Title: Plasmodium falciparum NT1, Nucleoside transporter 1

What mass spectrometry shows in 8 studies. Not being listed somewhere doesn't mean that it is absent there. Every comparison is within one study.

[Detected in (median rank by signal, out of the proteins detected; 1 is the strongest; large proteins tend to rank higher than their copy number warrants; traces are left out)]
• gametocytes | rank 91 of 4300 (1 study)
• cultured cells | rank 150 of 3500 (3 studies, 47 to 620)
• asexual blood stage (Plasmodium falciparum with Homo sapiens) | rank 280 of 5900 (1 study)
• ookinetes | rank 860 of 1400 (1 study)
• stage V gametocytes | rank 1300 of 2300 (1 study)

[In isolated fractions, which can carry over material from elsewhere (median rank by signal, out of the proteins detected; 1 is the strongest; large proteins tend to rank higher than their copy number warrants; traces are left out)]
• gametocytes, 45-60% sucrose fraction | rank 56 of 1700 (1 study)
• gametocytes, 25-35% sucrose fraction | rank 77 of 1600 (1 study)
• gametocytes, 35-45% sucrose fraction | rank 96 of 1700 (1 study)

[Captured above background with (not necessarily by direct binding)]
• probe pull-downs from saponin-freed Plasmodium falciparum 3D7 blood-stage parasites | probe 1590 pull-down vs DMSO control | quantified only in probe 1590 (n=3)
• probe pull-downs from saponin-freed Plasmodium falciparum 3D7 blood-stage parasites | probe 1591 pull-down vs DMSO control | quantified only in probe 1591 (n=3)